Heterogeneous nuclear ribonucleoprotein K (hnrnpk) in Danio rerio

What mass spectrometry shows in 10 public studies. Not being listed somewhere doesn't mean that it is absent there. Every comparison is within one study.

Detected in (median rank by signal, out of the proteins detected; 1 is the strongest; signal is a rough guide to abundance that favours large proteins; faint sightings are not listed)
  liver	#420 of 5200 (1 study)
  PAC2 cells	#780 of 6400 (1 study)
  larva	#360 of 1300 (1 study)
  larval trunk	#780 of 5700 (1 study)
  endothelial cells	#490 of 2000 (1 study)
  embryo	#920 of 2700 (2 studies, 200 to 1600)
  gastrointestinal tract	#900 of 1700 (1 study)
  atrium	#1700 of 5300 (1 study)
  ventricle	#1800 of 5000 (1 study)
  sperm	#2000 of 4700 (1 study)